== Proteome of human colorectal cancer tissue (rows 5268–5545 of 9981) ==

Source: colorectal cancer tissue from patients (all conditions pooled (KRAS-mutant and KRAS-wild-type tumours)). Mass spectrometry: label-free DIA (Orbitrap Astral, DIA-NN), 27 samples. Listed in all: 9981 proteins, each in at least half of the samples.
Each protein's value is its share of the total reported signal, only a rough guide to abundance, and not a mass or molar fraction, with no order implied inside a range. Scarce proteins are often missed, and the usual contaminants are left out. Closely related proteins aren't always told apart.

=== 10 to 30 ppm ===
gene	name
ABCA3	Phospholipid-transporting ATPase ABCA3
ABCD1	ATP-binding cassette sub-family D member 1
ACAD10	Acyl-CoA dehydrogenase family member 10
ACE	Angiotensin-converting enzyme
ADAMDEC1	ADAM DEC1
ADO	2-aminoethanethiol dioxygenase
AIG1	Androgen-induced gene 1 protein
ALG12	Dol-P-Man:Man(7)GlcNAc(2)-PP-Dol alpha-1,6-mannosyltransferase
ALG9	Alpha-1,2-mannosyltransferase ALG9
ANAPC4	Anaphase-promoting complex subunit 4
ANLN	Anillin
ANXA10	Annexin A10
APEX2	DNA-(apurinic or apyrimidinic site) endonuclease 2
ARB2A	Cotranscriptional regulator ARB2A
ARHGAP27	Rho GTPase-activating protein 27
ARHGEF12	Rho guanine nucleotide exchange factor 12
ASAP2	Arf-GAP with SH3 domain, ANK repeat and PH domain-containing protein 2
ATP2B2	Plasma membrane calcium-transporting ATPase 2
ATP6V0A2	V-type proton ATPase 116 kDa subunit a 2
BCL7B	B-cell CLL/lymphoma 7 protein family member B
BICD1	Protein bicaudal D homolog 1
BMP2K	BMP-2-inducible protein kinase
BORCS6	BLOC-1-related complex subunit 6
BRD9	Bromodomain-containing protein 9
BUD13	BUD13 homolog
C2orf49	Ashwin
C4BPB	C4b-binding protein beta chain
C6orf47	Uncharacterized protein C6orf47
CAB39L	Calcium-binding protein 39-like
CADM1	Cell adhesion molecule 1
CAPN7	Calpain-7
CAV2	Caveolin-2
CBLB	E3 ubiquitin-protein ligase CBL-B
CCDC175	Coiled-coil domain-containing protein 175
CCDC43	Coiled-coil domain-containing protein 43
CCDC88A	Girdin
CCDC97	Coiled-coil domain-containing protein 97
CD40	Tumor necrosis factor receptor superfamily member 5
CEACAM8	Cell adhesion molecule CEACAM8
CELA3A	Chymotrypsin-like elastase family member 3A
CENPC	Centromere protein C
CEP170B	Centrosomal protein of 170 kDa protein B
CES3	Carboxylesterase 3
CFP	Properdin
CHM	Rab proteins geranylgeranyltransferase component A 1
CISD3	CDGSH iron-sulfur domain-containing protein 3, mitochondrial
CLRN3	Clarin-3
CLSTN1	Calsyntenin-1
CMTR1	Cap-specific mRNA (nucleoside-2'-O-)-methyltransferase 1
CNOT7	CCR4-NOT transcription complex subunit 7
COL4A5	Collagen alpha-5(IV) chain
CPS1	Carbamoyl-phosphate synthase [ammonia], mitochondrial
CSF1R	Macrophage colony-stimulating factor 1 receptor
CSNK1D	Casein kinase I isoform delta
CTCF	Transcriptional repressor CTCF
CTSE	Cathepsin E
DBH	Dopamine beta-hydroxylase
DCAF1	DDB1- and CUL4-associated factor 1
DCUN1D5	DCN1-like protein 5
DDX20	Probable ATP-dependent RNA helicase DDX20
DENND11	DENN domain-containing protein 11
DENND1A	DENN domain-containing protein 1A
DHFR	Dihydrofolate reductase
DHTKD1	2-oxoadipate dehydrogenase complex component E1
DHX37	Probable ATP-dependent RNA helicase DHX37
DNAJB2	DnaJ homolog subfamily B member 2
DUSP12	Dual specificity protein phosphatase 12
EBAG9	Receptor-binding cancer antigen expressed on SiSo cells
EIF4E2	Eukaryotic translation initiation factor 4E type 2
EIF4E3	Eukaryotic translation initiation factor 4E type 3
ELMO3	Engulfment and cell motility protein 3
EMC3	ER membrane protein complex subunit 3
EMP3	Epithelial membrane protein 3
EP400	E1A-binding protein p400
ERAL1	GTPase Era, mitochondrial
ERG28	Ergosterol biosynthetic protein 28 homolog
F12	Coagulation factor XII
FAM177A1	Protein FAM177A1
FGD3	FYVE, RhoGEF and PH domain-containing protein 3
FHIP1B	FHF complex subunit HOOK-interacting protein 1B
FMO5	Flavin-containing monooxygenase 5
FRA10AC1	Protein FRA10AC1
FUT6	4-galactosyl-N-acetylglucosaminide 3-alpha-L-fucosyltransferase FUT6
FYB1	FYN-binding protein 1
GGA3	ADP-ribosylation factor-binding protein GGA3
GJA1	Gap junction alpha-1 protein
GLCE	D-glucuronyl C5-epimerase
GNAI1	Guanine nucleotide-binding protein G(i) subunit alpha-1
GNB1L	Guanine nucleotide-binding protein subunit beta-like protein 1
GPATCH8	G patch domain-containing protein 8
HAX1	HCLS1-associated protein X-1
HELZ2	3'-5' exoribonuclease HELZ2
HPS6	BLOC-2 complex member HPS6
HRAS	GTPase HRas
HSDL1	Inactive hydroxysteroid dehydrogenase-like protein 1
IFIT1	Antiviral innate immune response effector IFIT1
IFRD2	Interferon-related developmental regulator 2
IGFBP2	Insulin-like growth factor-binding protein 2
IGFBP4	Insulin-like growth factor-binding protein 4
IGHV1-2	Immunoglobulin heavy variable 1-2
IGLL1	Immunoglobulin lambda-like polypeptide 1
IGLV5-45	Immunoglobulin lambda variable 5-45
INPPL1	Phosphatidylinositol 3,4,5-trisphosphate 5-phosphatase 2
INTS9	Integrator complex subunit 9
IQGAP3	Ras GTPase-activating-like protein IQGAP3
ISLR	Immunoglobulin superfamily containing leucine-rich repeat protein
KCMF1	E3 ubiquitin-protein ligase KCMF1
KIAA0319L	Dyslexia-associated protein KIAA0319-like protein
KIF1C	Kinesin-like protein KIF1C
KIF21A	Kinesin-like protein KIF21A
KRI1	Protein KRI1 homolog
KYNU	Kynureninase
L1CAM	Neural cell adhesion molecule L1
LETMD1	LETM1 domain-containing protein 1
LPCAT4	Lysophospholipid acyltransferase LPCAT4
LRATD2	Protein LRATD2
LRWD1	Leucine-rich repeat and WD repeat-containing protein 1
LYRM4	LYR motif-containing protein 4
MAEA	E3 ubiquitin-protein transferase MAEA
MAN2A2	Alpha-mannosidase 2x
MAP1A	Microtubule-associated protein 1A
MAPK9	Mitogen-activated protein kinase 9
MDC1	Mediator of DNA damage checkpoint protein 1
MED17	Mediator of RNA polymerase II transcription subunit 17
MGME1	Mitochondrial genome maintenance exonuclease 1
MID1	E3 ubiquitin-protein ligase Midline-1
MKRN2	E3 ubiquitin-protein ligase makorin-2
MLF2	Myeloid leukemia factor 2
MMAA	Methylmalonic aciduria type A protein, mitochondrial
MMRN2	Multimerin-2
MOCS2	Molybdopterin synthase catalytic subunit
MRM3	rRNA methyltransferase 3, mitochondrial
MRPL42	Large ribosomal subunit protein mL42
MSR1	Macrophage scavenger receptor types I and II
MTG1	Mitochondrial ribosome-associated GTPase 1
MTHFS	5-formyltetrahydrofolate cyclo-ligase
MUC4	Mucin-4
MYL6B	Myosin light chain 6B
MYORG	Myogenesis-regulating glycosidase
MZT1	Mitotic-spindle organizing protein 1
NABP2	SOSS complex subunit B1
NDUFAF5	Arginine-hydroxylase NDUFAF5, mitochondrial
NFATC2	Nuclear factor of activated T-cells, cytoplasmic 2
NFKBIB	NF-kappa-B inhibitor beta
NFYA	Nuclear transcription factor Y subunit alpha
NLE1	Notchless protein homolog 1
NMT2	Glycylpeptide N-tetradecanoyltransferase 2
NOL3	Nucleolar protein 3
NPL	N-acetylneuraminate lyase
NR2C2AP	Nuclear receptor 2C2-associated protein
NRF1	Nuclear respiratory factor 1
NSUN6	tRNA (cytosine(72)-C(5))-methyltransferase NSUN6
NUMBL	Numb-like protein
NUP188	Nucleoporin NUP188
OAF	Out at first protein homolog
ORC2	Origin recognition complex subunit 2
OSMR	Oncostatin-M-specific receptor subunit beta
OTC	Ornithine transcarbamylase, mitochondrial
OTUD6B	Deubiquitinase OTUD6B
PARP12	Protein mono-ADP-ribosyltransferase PARP12
PCIF1	mRNA (2'-O-methyladenosine-N(6)-)-methyltransferase
PCM1	Pericentriolar material 1 protein
PCYOX1L	Prenylcysteine oxidase 1-like
PDE5A	cGMP-specific 3',5'-cyclic phosphodiesterase
PDZD8	PDZ domain-containing protein 8
PELO	Protein pelota homolog
PGLYRP1	Peptidoglycan recognition protein 1
PGPEP1	Pyroglutamyl-peptidase 1
PHIP	PH-interacting protein
PIK3C2A	Phosphatidylinositol 4-phosphate 3-kinase C2 domain-containing subunit alpha
PIK3R1	Phosphatidylinositol 3-kinase regulatory subunit alpha
PIP4P1	Type 1 phosphatidylinositol 4,5-bisphosphate 4-phosphatase
PISD	Phosphatidylserine decarboxylase proenzyme, mitochondrial
PKP4	Plakophilin-4
PLCB4	1-phosphatidylinositol 4,5-bisphosphate phosphodiesterase beta-4
PLEK2	Pleckstrin-2
PLIN4	Perilipin-4
PNPLA6	Patatin-like phospholipase domain-containing protein 6
POLB	DNA polymerase beta
POLR3E	DNA-directed RNA polymerase III subunit RPC5
POM121C	Nuclear envelope pore membrane protein POM 121C
PPFIBP2	Liprin-beta-2
PPIL2	RING-type E3 ubiquitin-protein ligase PPIL2
PPP1R12C	Protein phosphatase 1 regulatory subunit 12C
PPP3CB	Serine/threonine-protein phosphatase 2B catalytic subunit beta isoform
PRKCI	Protein kinase C iota type
PTEN	Phosphatidylinositol 3,4,5-trisphosphate 3-phosphatase and dual-specificity protein phosphatase PTEN
PTPN9	Tyrosine-protein phosphatase non-receptor type 9
RAB19	Ras-related protein Rab-19
RAB20	Ras-related protein Rab-20
RAB24	Ras-related protein Rab-24
RAB34	Ras-related protein Rab-34
RBBP6	E3 ubiquitin-protein ligase RBBP6
RBM33	RNA-binding protein 33
RBPJ	Recombining binding protein suppressor of hairless
RCOR3	REST corepressor 3
RFC1	Replication factor C subunit 1
RFT1	Man(5)GlcNAc(2)-PP-dolichol translocation protein RFT1
RIPK4	Receptor-interacting serine/threonine-protein kinase 4
RMDN2	Regulator of microtubule dynamics protein 2
RMND1	Required for meiotic nuclear division protein 1 homolog
RNF14	E3 ubiquitin-protein ligase RNF14
RNF181	E3 ubiquitin-protein ligase RNF181
RNF214	RING finger protein 214
RRAGA	Ras-related GTP-binding protein A
RRAS2	Ras-related protein R-Ras2
RRM2B	Ribonucleoside-diphosphate reductase subunit M2 B
RRP7A	Ribosomal RNA-processing protein 7 homolog A
RSRC2	Arginine/serine-rich coiled-coil protein 2
SCAF11	Protein SCAF11
SDC4	Syndecan-4
SEC14L2	SEC14-like protein 2
SGCB	Beta-sarcoglycan
SIL1	Nucleotide exchange factor SIL1
SIPA1L1	Signal-induced proliferation-associated 1-like protein 1
SLC12A4	Solute carrier family 12 member 4
SLC25A46	Mitochondrial outer membrane protein SLC25A46
SLC35F6	Solute carrier family 35 member F6
SLC40A1	Ferroportin
SLC52A2	Solute carrier family 52, riboflavin transporter, member 2
SMG9	Nonsense-mediated mRNA decay factor SMG9
SMPDL3B	Acid sphingomyelinase-like phosphodiesterase 3b
SPATA20	Spermatogenesis-associated protein 20
SPECC1L	Cytospin-A
SPHK2	Sphingosine kinase 2
SPNS1	Protein spinster homolog 1
STAT5A	Signal transducer and activator of transcription 5A
SUSD2	Sushi domain-containing protein 2
TAOK1	Serine/threonine-protein kinase TAO1
TASOR	Protein TASOR
TBC1D13	TBC1 domain family member 13
TBC1D17	TBC1 domain family member 17
TBCD	Tubulin-specific chaperone D
TCAF1	TRPM8 channel-associated factor 1
TCF25	Ribosome quality control complex subunit TCF25
TDRD7	Tudor domain-containing protein 7
TEAD3	Transcriptional enhancer factor TEF-5
TFIP11	Tuftelin-interacting protein 11
THOC7	THO complex subunit 7
TIMM17B	Mitochondrial import inner membrane translocase subunit Tim17-B
TJAP1	Tight junction-associated protein 1
TMEM106B	Transmembrane protein 106B
TMEM238	Transmembrane protein 238
TMEM30B	Cell cycle control protein 50B
TMOD1	Tropomodulin-1
TMPRSS4	Transmembrane protease serine 4
TOP3B	DNA topoisomerase 3-beta-1
TOX4	TOX high mobility group box family member 4
TRAPPC13	Trafficking protein particle complex subunit 13
TRAPPC6B	Trafficking protein particle complex subunit 6B
TRIM16	Tripartite motif-containing protein 16
TRIM65	E3 ubiquitin-protein ligase TRIM65
TRIP12	E3 ubiquitin-protein ligase
TRMT11	tRNA (guanine(10)-N(2))-methyltransferase TRMT11
TRMT61A	tRNA (adenine(58)-N(1))-methyltransferase catalytic subunit TRMT61A
TSPAN9	Tetraspanin-9
TTC39A	Tetratricopeptide repeat protein 39A
TXLNG	Gamma-taxilin
UBASH3B	Ubiquitin-associated and SH3 domain-containing protein B
UBL3	Ubiquitin-like protein 3
UGT2A2	UDP-glucuronosyltransferase 2A2
UMAD1	UBAP1-MVB12-associated (UMA)-domain containing protein 1
UNC13D	Protein unc-13 homolog D
URI1	Unconventional prefoldin RPB5 interactor 1
USE1	Vesicle transport protein USE1
USP48	Ubiquitin carboxyl-terminal hydrolase 48
VMA12	Vacuolar ATPase assembly protein VMA12
VSIG2	V-set and immunoglobulin domain-containing protein 2
WAC	WW domain-containing adapter protein with coiled-coil
WDR91	WD repeat-containing protein 91
XAB2	Pre-mRNA-splicing factor SYF1
XIAP	E3 ubiquitin-protein ligase XIAP
YEATS4	YEATS domain-containing protein 4
ZFP36L1	mRNA decay activator protein ZFP36L1
ZFYVE16	Zinc finger FYVE domain-containing protein 16
ZNF512	Zinc finger protein 512
ZNF787	Zinc finger protein 787
ZNG1A	Zinc-regulated GTPase metalloprotein activator 1A